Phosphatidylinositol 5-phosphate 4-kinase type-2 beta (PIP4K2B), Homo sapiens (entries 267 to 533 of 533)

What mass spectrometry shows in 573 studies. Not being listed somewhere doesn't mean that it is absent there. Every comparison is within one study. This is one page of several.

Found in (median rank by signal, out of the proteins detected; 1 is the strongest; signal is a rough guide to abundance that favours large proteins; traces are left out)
- iPSC-derived cardioids  rank 3000 of 4600 (1 study)
- cultured cancer cells  rank 4000 of 8300 (1 study)
- lung endothelial cells  rank 4100 of 8500 (1 study)
- HFF-1 cells (Homo sapiens with Human betaherpesvirus 5)  rank 3100 of 5100 (1 study)
- HEK293 cells  rank 3800 of 7400 (22 studies, middle half 3200 to 4600)
- PC-3 cells  rank 3800 of 7500 (3 studies, 3500 to 4600)
- MV4-11 cells  rank 3500 of 6300 (4 studies, 2000 to 4000)
- pericytes  rank 3600 of 6500 (1 study)
- blastocyst  rank 3400 of 5800 (1 study)
- vertebra  rank 3400 of 5700 (1 study)
- kidney endothelial cells  rank 4100 of 8500 (1 study)
- dermal lymphatic endothelial cells  rank 3000 of 4600 (1 study)
- induced pluripotent stem cells  rank 3900 of 7800 (10 studies, middle half 3200 to 4300)
- HSMM-C3 cells  rank 2900 of 4100 (1 study)
- SW480 cells  rank 4000 of 7900 (5 studies, 3100 to 4500)
- TEX cells  rank 3700 of 6800 (1 study)
- kidney tubulointerstitium  rank 3700 of 6800 (1 study)
- iPSC-derived midbrain progenitor cells  rank 3700 of 6700 (1 study)
- bone marrow plasma cells  rank 3500 of 5900 (1 study)
- Flp-In 293 cells  rank 3900 of 7700 (1 study)
- synovial membrane  rank 3800 of 7000 (1 study)
- VCaP cells  rank 3800 of 7100 (1 study)
- HCT116 cells  rank 3700 of 6700 (13 studies, middle half 3000 to 4900)
- TIG-3 cells  rank 3700 of 6700 (1 study)
- HaCaT cells  rank 4200 of 8400 (3 studies, 2100 to 4500)
- SW620 cells  rank 3800 of 6800 (3 studies, 3300 to 4600)
- endothelial colony forming cells  rank 4200 of 8300 (1 study)
- T24 cells  rank 4100 of 7700 (2 studies, 3900 to 4200)
- glioblastoma cells  rank 3800 of 6800 (4 studies, 1400 to 4600)
- mammary xenograft tumor (Homo sapiens with Mus musculus)  rank 4200 of 8100 (1 study)
- tonsil  rank 3300 of 5000 (1 study)
- oral squamous cell carcinoma  rank 3100 of 4600 (1 study)
- KG-1a cells  rank 3600 of 6000 (1 study)
- A549-ACE2 cells  rank 3600 of 6000 (2 studies, 2800 to 4400)
- AMO-1 cells  rank 3400 of 5300 (1 study)
- A549-ACE2 cells (Homo sapiens with Severe acute respiratory syndrome coronavirus 2)  rank 3600 of 6000 (2 studies, 2900 to 4300)
- trophectoderm-like cells  rank 4400 of 8600 (1 study)
- EBC-1 cells  rank 4000 of 7100 (1 study)
- A375 cells  rank 3900 of 7000 (6 studies, 2700 to 5300)
- cultured breast cell line  rank 3900 of 6900 (1 study)
- DLD-1 cells  rank 4500 of 8900 (3 studies, 4400 to 5000)
- TT cells  rank 4300 of 8100 (1 study)
- U251 cells  rank 3900 of 6600 (2 studies, 2800 to 4900)
- Calu-3 cells (Homo sapiens with Severe acute respiratory syndrome coronavirus 2)  rank 4100 of 7400 (3 studies, 2000 to 4100)
- NCI-H2030 cells  rank 3600 of 5600 (2 studies, 3300 to 3900)
- KG-1 cells  rank 3700 of 6000 (1 study)
- 2-cell embryo  rank 3700 of 6100 (1 study)
- prostate cancer cells  rank 4700 of 9600 (1 study)
- MCF10A cells  rank 4400 of 8300 (2 studies, 4300 to 4500)
- KM12SM cells  rank 4000 of 6700 (1 study)
- pericytes (Homo sapiens with Severe acute respiratory syndrome coronavirus 2)  rank 3900 of 6500 (1 study)
- Kasumi-1 cells  rank 3700 of 5900 (1 study)
- prostate cancer organoids  rank 4100 of 7100 (1 study)
- retinal pigment epithelium  rank 4100 of 7100 (1 study)
- OCI-Ly1 cells  rank 4400 of 7900 (1 study)
- ovarian tumor  rank 4400 of 8100 (2 studies, 3200 to 5700)
- HMC3 cells  rank 4400 of 8100 (2 studies, 3800 to 5000)
- brain endothelial cells  rank 4500 of 8500 (1 study)
- skin organoid epidermis  rank 4100 of 7100 (1 study)
- iPSC-derived cardiac cells  rank 4100 of 6800 (1 study)
- pericytes (Homo sapiens with Human immunodeficiency virus 1 with Severe acute respiratory syndrome coronavirus 2)  rank 4000 of 6500 (1 study)
- lung tumor  rank 4000 of 6600 (3 studies, 2900 to 4400)
- Calu-3 cells  rank 4300 of 7400 (2 studies, 4100 to 4400)
- interventricular septum  rank 3700 of 5400 (1 study)
- pancreatic cancer cells  rank 4200 of 7000 (2 studies, 4100 to 4200)
- breast  rank 3800 of 5900 (1 study)
- U937 cells  rank 4100 of 6800 (2 studies, 3900 to 4300)
- gingival fibroblasts (Homo sapiens with Human alphaherpesvirus 1)  rank 3600 of 5200 (1 study)
- skin fibroblasts  rank 3800 of 5700 (3 studies, 1500 to 3900)
- umbilical vein endothelial cells  rank 3900 of 6200 (2 studies, 3900 to 4000)
- tumor pericytes  rank 3700 of 5600 (1 study)
- THP-1 macrophages  rank 3700 of 5600 (3 studies, 2300 to 3800)
- 293T cells (Homo sapiens with Severe acute respiratory syndrome coronavirus 2)  rank 4400 of 7600 (1 study)
- dermal microvascular endothelial cells  rank 4000 of 6500 (1 study)
- monocyte-derived macrophages  rank 3900 of 5900 (3 studies, 3400 to 3900)
- kidney  rank 4000 of 6400 (1 study)
- HFFF2 cells (Homo sapiens with Human betaherpesvirus 5)  rank 4200 of 6800 (1 study)
- AC16 cells  rank 4100 of 6500 (2 studies, 4000 to 4200)
- SU.86.86 cells  rank 4500 of 7900 (1 study)
- MIA PaCa-2 cells  rank 4200 of 6900 (4 studies, 3300 to 5900)
- pancreatic neuroendocrine neoplasm  rank 4300 of 7000 (1 study)
- colorectal cancer organoids  rank 4100 of 6400 (1 study)
- LS180 cells  rank 5300 of 11000 (1 study)
- Huh7 cells  rank 4600 of 8200 (5 studies, 4200 to 5500)
- 293T cells  rank 4500 of 7600 (1 study)
- head and neck squamous cell carcinoma tumor  rank 4900 of 9200 (1 study)
- OCI-AML3 cells  rank 4000 of 6000 (1 study)
- placenta barrier model  rank 4300 of 7000 (1 study)
- Huh7 cells (Homo sapiens with Severe acute respiratory syndrome coronavirus 2)  rank 4500 of 7600 (1 study)
- NB4 cells  rank 4000 of 6000 (1 study)
- cultured adipocytes  rank 4100 of 6000 (1 study)
- T-ALL cells  rank 4600 of 7500 (1 study)
- gastric cancer cell lines  rank 4600 of 7500 (1 study)
- OCI-AML2 cells  rank 4200 of 6100 (1 study)
- MD55A3 cells  rank 4700 of 7700 (1 study)
- SNU-423 cells  rank 4400 of 6600 (1 study)
- QBI-293 cells  rank 4500 of 7000 (1 study)
- NCI-H1568 cells  rank 4600 of 7200 (1 study)
- Mono-Mac-6 cells  rank 4200 of 6000 (1 study)
- LNCaP cells  rank 4400 of 6600 (3 studies, 3100 to 4500)
- DAOY cells  rank 4600 of 7000 (1 study)
- PSN1 cells  rank 5200 of 8900 (1 study)
- Caco-2 cells (Homo sapiens with Severe acute respiratory syndrome coronavirus 2)  rank 4700 of 7400 (1 study)
- metastatic pancreatic ductal adenocarcinoma tumor  rank 4600 of 7000 (1 study)
- 1321N1 cells  rank 5700 of 11000 (1 study)
- MCF7 cells  rank 4800 of 7400 (4 studies, 2900 to 4900)
- NCI-H660 cells  rank 5400 of 9500 (1 study)
- A431 cells  rank 5000 of 8000 (2 studies, 4800 to 5200)
- H441 cells  rank 4900 of 7600 (1 study)
- GP2d cells  rank 4600 of 6700 (1 study)
- SaOS-2 cells  rank 4700 of 7000 (1 study)
- cancer cell lines  rank 4900 of 7300 (1 study)
- BLM cells  rank 5200 of 7700 (1 study)
- SNU-C5 cells (Homo sapiens with Escherichia coli)  rank 5600 of 9100 (1 study)
- OPM-2 cells  rank 5400 of 8100 (1 study)
- KYSE-270 cells  rank 5400 of 8300 (1 study)
- LP-1 cells  rank 5500 of 8100 (1 study)
- SNU-C5 cells  rank 5500 of 8000 (1 study)
- SK-MEL-2 cells  rank 5500 of 8000 (1 study)
- SK-MEL-147 cells  rank 5500 of 8000 (1 study)
- colorectal tumor  rank 6200 of 10000 (1 study)
- NCI-H1975 cells  rank 5500 of 7900 (1 study)
- MDA-MB-468 cells  rank 6600 of 11000 (1 study)

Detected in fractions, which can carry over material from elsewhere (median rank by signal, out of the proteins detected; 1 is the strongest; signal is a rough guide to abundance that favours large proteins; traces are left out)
- brain white matter, myelin  rank 400 of 4600 (1 study)
- angular gyrus, sarkosyl-insoluble fraction  rank 530 of 7500 (1 study)
- brain, sarkosyl-insoluble fraction  rank 310 of 2500 (1 study)
- cerebral cortex, insoluble fraction  rank 220 of 1200 (1 study)
- red blood cells, membranes  rank 240 of 1100 (1 study)
- cerebral cortex, synaptoneurosomes  rank 550 of 5400 (1 study)
- frontal cortex, sarkosyl-insoluble fraction  rank 420 of 2100 (1 study)
- spinal cord, synaptoneurosomes  rank 770 of 5500 (1 study)
- cerebral cortex, microvessels  rank 820 of 6100 (1 study)
- angular gyrus, Sarkosyl-soluble fraction  rank 680 of 4000 (1 study)
- HEK293T cells, extracellular vesicles  rank 780 of 4200 (1 study)
- Jurkat cells, extracellular vesicles  rank 940 of 4600 (1 study)
- plasma cells, cell surface  rank 870 of 3500 (1 study)

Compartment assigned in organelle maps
- plasma membrane  THP-1 cells, iNeurons
- cytosol  NCI-H2009 cells, SGBS adipocytes
- cytosol, including cytoskeleton  NCI-H322 cells, U251 cells

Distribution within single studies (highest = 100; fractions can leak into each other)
- kidney cancer cell lines 100, haematopoietic and lymphoid cancer cell lines 88, pleura cancer cell lines 83, thyroid cancer cells 78, down to esophagus cancer cell lines 43
- T47D cells 100, MDA-MB-157 cells 74, CAL-51 cells 64, HCC1419 cells 63, down to MCF7 cells 45
- MDA-MB-453 cells 100, MDA-MB-231 cells 73, SUM185PE cells 72, HCC1599 cells 71, down to MDA-MB-468 cells 54
- cortical neurons 100, neural progenitor cells 34
- Kupffer cells 100, hepatic stellate cells 51, liver sinusoidal endothelial cells 31, hepatocytes 6
- foreskin fibroblasts 100, embryoid bodies 55, induced pluripotent stem cells 47
- foreskin fibroblasts 100, embryoid bodies 82, embryonic stem cells 51
- COR-L24 cells 100, TT cells 81, SU.86.86 cells 57, KYSE-270 cells 34
- fractions of trophectoderm stem cells: extracellular vesicles 100, whole 39, nanovesicles 27
- stromal vascular fraction 100, white adipose tissue 28, adipocytes 19
- AsPC-1 cells 100, SW1990 cells 67, MIA PaCa-2 cells 39, Panc 10.05 cells 33, down to PANC-1 cells 26
- fractions of HEK293T cells: whole 100, microsomes 57, SEC61b-positive ER membrane vesicles 31
- fractions of MDA-MB-231 cells: motile vesicles 100, blebbisomes 44, small extracellular vesicles 23, large extracellular vesicles 10

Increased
- 22Rv1 prostate cancer cells vs benign RWPE-1 cells, both in MEM [human 22Rv1 prostate cancer cells vs human RWPE-1 benign prostate epithelial cells]: 1.9× (n=3)
- term vs second trimester gestation [extracellular vesicles isolated from human amniotic fluid]: 1.8× (n=6)
- SARS-CoV-2 infection (24 h) vs mock [human Calu-3 cells]: 1.3× (n=3)
- day 43 vs day 0 of differentiation [human cerebral organoids derived from stem cells]: 1.4× (n=4)
- day 70 vs day 0 of differentiation [human cerebral organoids derived from stem cells]: 1.9× (n=4)
- day 120 vs day 0 of differentiation [human cerebral organoids derived from stem cells]: 1.9× (n=4)
- neurons vs neural progenitor cells [cortical neurons differentiated from human induced pluripotent stem cells vs neural progenitor cells differentiated from human induced pluripotent stem cells]: 2.4× (n=6)
- cortical organoids (IDMA medium) vs undifferentiated iPSCs [10-week cortical organoids differentiated from human induced pluripotent stem cells vs human induced pluripotent stem cells (UCLiOO017-A-1 line)]: 4.1× (n=3)
- cortical organoids (BrainPhys medium) vs undifferentiated iPSCs [10-week cortical organoids differentiated from human induced pluripotent stem cells vs human induced pluripotent stem cells (UCLiOO017-A-1 line)]: 2.7× (n=3)
- 14 days of differentiation (PBS) vs undifferentiated [human neural stem cells differentiated in culture for 14 days vs human neural stem cells in culture]: 2.3× (n=3)
- 90 days of differentiation vs undifferentiated stem cells [human neocortex-derived neuroepithelial stem cell cultures]: 1.7× (n=3)
- 120 days of differentiation vs undifferentiated stem cells [human neocortex-derived neuroepithelial stem cell cultures]: 1.6× (n=2)
- embryoid body differentiation vs undifferentiated stem cells [embryoid bodies differentiated from human HS980 embryonic stem cells vs human HS980 embryonic stem cells]: 1.5× (n=3)
- doxycycline-induced EWSR1-ERG knockdown vs untreated [human EW-3 Ewing sarcoma cells with doxycycline-inducible EWSR1-ERG shRNA]: 1.6× (n=3)
- gefitinib-resistant HCC827/GR vs parental HCC827 [human HCC827 lung adenocarcinoma cells]: 4.7× (n=3)
- CSC-enriched spheroids in serum-free 3D culture vs adherent parental cells in serum-containing medium [human HCT116 colorectal cancer cells]: 1.7× (n=3)
- chronic heat stress 39 °C for 4 days vs 37 °C, Hsp90α knockout [human HEK293T cells]: 1.8× (n=3)
- MERS-CoV infection (24 h) vs mock [human Huh7 hepatoma cells]: 1.4× (n=3)
- replicative senescent vs proliferative, both ATP-supplemented [NP-40-insoluble fraction of human IMR90 lung fibroblasts]: 1.5× (n=4)
- Ngn2-induced neurons (18 days) vs hiPSCs [human hiPSC-derived Ngn2-induced neurons vs human hiPSCs]: 12× (n=2)
- day 6 vs day 0 of neuronal differentiation [H9 human embryonic stem cells differentiating into induced neurons by NGN2 induction]: 1.6× (n=2)
- day 8 vs day 0 of neuronal differentiation [H9 human embryonic stem cells differentiating into induced neurons by NGN2 induction]: 1.6× (n=2)
- day 10 vs day 0 of neuronal differentiation [H9 human embryonic stem cells differentiating into induced neurons by NGN2 induction]: 1.9× (n=2)
- day 12 vs day 0 of neuronal differentiation [H9 human embryonic stem cells differentiating into induced neurons by NGN2 induction]: 2.5× (n=2)
- 9 days of differentiation vs undifferentiated iPSCs [human iPSC-derived NGN2-induced glial-free excitatory neurons (igNeurons) differentiated from iPSCs]: 4.8× (n=3)
- day 15 vs day 9 of differentiation [human iPSC-derived NGN2-induced glial-free excitatory neurons (igNeurons) differentiated from iPSCs]: 1.6× (n=3)
- day 40 neurons vs undifferentiated iPSCs [human iPSC-derived NGN2-induced glial-free excitatory neurons (igNeurons) differentiated from iPSCs]: 7.6× (n=3)
- day 7 of neuronal induction vs undifferentiated iPSCs [human iPSC-derived cells carrying doxycycline-inducible NGN2, cultured feeder-free]: 4.2× (n=3)
- day 14 of neuronal induction vs undifferentiated iPSCs [human iPSC-derived cells carrying doxycycline-inducible NGN2, cultured feeder-free]: 5.6× (n=3)
- iPSC-derived endothelial cells (day 21) vs undifferentiated iPSCs [human iPSC-derived endothelial cells vs human induced pluripotent stem cells]: 2.1× (n=3)
- day 7 of neuronal differentiation vs undifferentiated iPSCs [human KOLF2.1J iPSCs differentiated into neurons in culture]: 2.1× (n=5)
- day 10 of neuronal differentiation vs undifferentiated iPSCs [human KOLF2.1J iPSCs differentiated into neurons in culture]: 3.4× (n=5)
- day 14 of neuronal differentiation vs undifferentiated iPSCs [human KOLF2.1J iPSCs differentiated into neurons in culture]: 4.3× (n=5)
- day 21 of neuronal differentiation vs undifferentiated iPSCs [human KOLF2.1J iPSCs differentiated into neurons in culture]: 5.2× (n=5)
- day 28 of neuronal differentiation vs undifferentiated iPSCs [human KOLF2.1J iPSCs differentiated into neurons in culture]: 6.1× (n=5)
- day 5 vs day 0 of doxycycline-induced NGN3 differentiation [human NGN3-inducible iPSC-derived neurons (NGN3m line) differentiated in culture]: 1.6× (n=3)
- day 5 vs day 3 of doxycycline-induced NGN3 differentiation [human NGN3-inducible iPSC-derived neurons (NGN3m line) differentiated in culture]: 1.7× (n=3)
- LNCaP prostate cancer cells vs benign RWPE-1 cells, both in MEM [human LNCaP prostate cancer cells vs human RWPE-1 benign prostate epithelial cells]: 2.2× (n=3)
- day 15 of differentiation vs day 0, wild type [human LUHMES cells differentiated towards neurons in culture]: 5.2× (n=3)
- long-term estrogen-deprived (LTED) vs parental, both serum-starved and unstimulated [human MCF7 breast cancer cells]: 1.9× (n=3)
- long-term estrogen-deprived (LTED) cells in their own estrogen-free medium vs parental cells in normal medium [human MCF7 breast cancer cells]: 1.6× (n=3)
- long-term estrogen deprivation vs parental regular medium [human MCF7 breast cancer cells]: 1.7× (n=3)
- palbociclib (7 days) vs DMSO, in serum-containing medium [human MDA-MB-231 breast cancer cells]: 1.6× (n=2)
- palbociclib (7 days) vs DMSO, serum-free medium for the last 24 h [human MDA-MB-231 breast cancer cells]: 1.7× (n=3)
- palbociclib (7 days) vs DMSO [serum-free culture medium of human MDA-MB-231 breast cancer cells]: 1.4× (n=3)
- PC3 prostate cancer cells vs benign RWPE-1 cells, both in MEM [human PC3 prostate cancer cells vs human RWPE-1 benign prostate epithelial cells]: 2.1× (n=3)
- day 3 vs day 0 of neuronal induction, 2D culture [human ReNcell neural stem cells differentiated into neurons]: 1.5× (n=2)
- day 8 vs day 0 of neuronal induction, 2D culture [human ReNcell neural stem cells differentiated into neurons]: 1.9× (n=2)
- day 18 vs day 0 of neuronal induction, 2D culture [human ReNcell neural stem cells differentiated into neurons]: 2.1× (n=2)
- day 3 vs day 0 of neuronal induction, 3D culture [human ReNcell neural stem cells differentiated into neurons]: 1.3× (n=2); this study has 2 more such comparisons
- retinoic acid (7 days) vs vehicle [human SH-SY5Y neuroblastoma cells]: 1.6× (n=3)
- differentiated vs undifferentiated, wild type [human SH-SY5Y neuroblastoma cells]: 1.6× (n=3)
- day 90 vs day 60 [intact dorsal forebrain-enriched telencephalic organoids grown from human H9 embryonic stem cells]: 1.4× (n=3)

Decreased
- EBV infection (2 days) vs uninfected [primary B cells isolated from human peripheral blood and cultured]: 1.4× (n=3)
- EBV infection (4 days) vs uninfected [primary B cells isolated from human peripheral blood and cultured]: 1.7× (n=3)
- EBV infection (7 days) vs uninfected [primary B cells isolated from human peripheral blood and cultured]: 1.4× (n=3)
- EBV infection (14 days) vs uninfected [primary B cells isolated from human peripheral blood and cultured]: 1.3× (n=3)
- adipogenic differentiation (14 days) vs undifferentiated [human bone marrow-derived mesenchymal stromal cells expanded in culture]: quantified only in MSC (n=5)
- c9+FTLD-TDP vs healthy control [brain tissue from human donors]: 1.9× (n=10)
- BT-549 triple-negative breast cancer cells vs non-tumorigenic MCF-10A cells [human BT-549 breast cancer cells vs human MCF-10A breast epithelial cells]: 1.9× (n=9)
- cerebral amyloid angiopathy vs non-demented controls (Braak 0-3) [frontal cortex tissue homogenates from human donors]: 2.3× (n=5)
- Orf9b expression vs mock, in TOM70 knockdown cells [human HEK293 cells grown on glucose medium]: quantified only in TOM70 KD mock (n=4)
- simvastatin (25 µM, 48 h) vs vehicle control [human HepG2 cells]: quantified only in control (n=3, technical repeats)
- Torin2 (24 h) vs DMSO [human HMC3 microglial cells]: 1.5× (n=3)
- day 4 of differentiation vs day 0 iPSCs [human Ff-I01 iPSCs differentiated into hepatocyte-like cells in 2D culture]: 1.5× (n=2)
- day 7 of differentiation vs day 0 iPSCs [human Ff-I01 iPSCs differentiated into hepatocyte-like cells in 2D culture]: 1.7× (n=3)
- day 9 of differentiation vs day 0 iPSCs [human Ff-I01 iPSCs differentiated into hepatocyte-like cells in 2D culture]: 1.5× (n=3)
- day 17 of differentiation vs day 0 iPSCs [human Ff-I01 iPSCs differentiated into hepatocyte-like cells in 2D culture]: 1.8× (n=2)
- day 21 of differentiation vs day 0 iPSCs [human Ff-I01 iPSCs differentiated into hepatocyte-like cells in 2D culture]: 1.6× (n=3)
- basal-out suspension culture vs Matrigel culture, both in differentiation medium for 6 days [human jejunal enteroids derived from adult stem cells]: quantified only in Matrigel enteroids (n=4)
- chronic BRAF-inhibitor resistant vs parental, both DMSO-treated [human K029A melanoma cells]: 3.4× (n=3)
- ATP6V1E1 knockdown vs non-targeting control [lysosomes isolated by Lyso-IP from human K562 CRISPRi cells (total lysosomal extract)]: 1.5× (n=3)
- formalin-fixed paraffin-embedded vs fresh frozen preservation [WHO grade I meningioma tumour tissue from patients]: 1.9× (n=8)
- CAF-induced MDSC vs immature dendritic cells [monocyte-derived myeloid cells from healthy human blood donors]: 3.1× (n=3)
- radioresistant OE33R vs parental radiosensitive OE33P [human OE33 oesophageal adenocarcinoma cells]: 1.6× (n=4)
- chronic vs acute stimulation at day 8 [in vitro stimulated primary human T cells]: 2.6× (n=3)
- c-Myc transformed vs hTERT/SV40 immortalized [human TIG-3 diploid fibroblasts]: 3.2× (n=4)

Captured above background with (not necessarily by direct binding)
- 3xFLAG-UBE2H WT pull-down vs mock [anti-FLAG pull-downs from human HEK293 cells]: 4.3× (n=3)
- LCA5 pull-down vs RAF1 control pull-down, in Cas9 control cells [Strep/FLAG-tag pull-downs from human HEK293T cells]: quantified only in control LCA5 (n=4)
- LCA5 pull-down vs RAF1 control pull-down, in TTC30A/B double knockout cells [Strep/FLAG-tag pull-downs from human HEK293T cells]: quantified only in double-KO LCA5 (n=4)
- IRF9-TurboID vs TurboID-GFP, both with IFN-α2 for 20 min [streptavidin pull-downs of biotinylated proteins from human MRC-5/hTERT lung fibroblasts expressing TurboID fusions]: 11× (n=3)
- STAT1-TurboID vs TurboID-GFP, no IFN-α2 [streptavidin pull-downs of biotinylated proteins from human MRC-5/hTERT lung fibroblasts expressing TurboID fusions]: 6× (n=3)
- probe 12 pull-down vs DMSO [streptavidin pull-downs from human RAMOS cells labelled in cells with an alkyne probe]: quantified only in acrylamide probe 12 (n=3)

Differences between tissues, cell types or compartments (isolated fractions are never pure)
- primary adipocytes vs stromal vascular fraction [Homo sapiens]: 5.4× lower (n=7)
- density fraction 4 (endo-lysosomal-enriched EVs) vs fraction 1 (plasma membrane-enriched EVs) [extracellular vesicles isolated by density gradient from postmortem brain tissue of individuals with Alzheimer's disease]: 3.1× higher (n=8)
- density fraction 8 vs fraction 1 [extracellular vesicles isolated by density gradient from postmortem brain tissue of individuals with Alzheimer's disease]: 4.9× higher (n=5)
- nucleus vs cytosol, resting cells [Homo sapiens CD4+ T cells]: 1.7× lower (n=3)
- isolated cerebral vessels vs bulk cortical tissue [cortical brain tissue of healthy adult humans]: 2.4× lower (n=4)
- fibroblasts vs iPSCs [Homo sapiens]: 2.1× higher (n=3)
- foreskin fibroblasts vs H9 embryonic stem cells [Homo sapiens]: 1.5× higher (n=3)
- foreskin fibroblasts vs HS980 embryonic stem cells [Homo sapiens]: 1.8× higher (n=3)
- microsomes vs cell lysate [human HEK293T cells expressing cleavable epitope-tagged REEP5]: 1.3× lower (n=3)
- microsomes vs cell lysate [human HEK293T cells expressing cleavable epitope-tagged SEC61b]: 1.8× lower (n=3)
- hepatic stellate cells vs hepatocytes [Homo sapiens]: 8.6× higher (n=3)
- HUVECs vs iPSCs [Homo sapiens]: 1.9× higher (n=3)
- neurites vs somata, wild-type ZNF804A [Homo sapiens iPSC-derived cortical neurons]: 2× higher (n=5)
- liver sinusoidal endothelial cells vs hepatocytes [Homo sapiens]: 5.2× higher (n=3)
- MoVes vs small EVs [extracellular vesicles from human MDA-MB-231 breast cancer cells]: 4.4× higher (n=3)
- nucleus vs whole cell input [human neural stem cells]: 1.7× lower (n=4)
- nucleus vs cytosol [human neural stem cells]: 1.8× lower (n=4)
- hSYN1::dTomato+ neurons vs SOX2::EGFP+ progenitors at day 40 [Homo sapiens]: 1.7× higher (n=3)
- hSYN1::dTomato+ neurons vs SOX2::EGFP+ progenitors at day 60 [Homo sapiens]: 1.5× higher (n=3)
- hSYN1::dTomato+ neurons vs SOX2::EGFP+ progenitors at day 90 [Homo sapiens]: 1.5× higher (n=3)
- hSYN1::dTomato+ neurons vs SOX2::EGFP+ progenitors at day 120 [Homo sapiens]: 1.6× higher (n=3)
- extracellular vesicles vs whole cell lysate [Homo sapiens trophectoderm stem cells]: 2.7× higher (n=6)
- whole adipose tissue vs stromal vascular fraction [Homo sapiens]: 3.4× lower (n=7)
- white matter vs cortex in control brain [laser-microdissected formalin-fixed post-mortem human brain tissue]: 1.8× lower (n=3)

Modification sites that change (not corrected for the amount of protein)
- K165 acetylation (P78356): HDAC3 knockout with catalytically inactive HDAC3 vs wild type [human HAP1 cells]: 1.4× lower (n=3)
- S17 phosphorylation (P78356): 10% serum (10 min) vs untreated [human cardiac myocytes (HCM) in culture]: 4.2× higher (n=4)
- S17 phosphorylation (P78356): 10% serum (10 min) vs untreated [human ML-1 cells]: 1.6× higher (n=4)
- S17 phosphorylation (P78356): DYRK1A(WT)-SFB overexpression vs parental [human RPE-1 retinal pigment epithelial cells]: 1.7× lower (n=4)
- S17 phosphorylation (P78356): kinase-dead DYRK1A(K188R)-SFB vs wild-type DYRK1A-SFB overexpression [human RPE-1 retinal pigment epithelial cells]: 2× higher (n=4)
- S319 phosphorylation (P78356): MRTX1257 (24 h) vs DMSO [human NCI-H358 lung cancer cells]: 1.5× higher (n=4)
- S326 phosphorylation (P78356): trametinib (1 µM, 2 h) vs DMSO [human WM239a melanoma cells stably expressing BRAF V600E]: 4× lower (n=4)
- T322 and/or S326 phosphorylation (P78356): 2 µM rosiglitazone vs solvent control [differentiated human SGBS adipocytes at day 12]: 3.3× higher (n=4)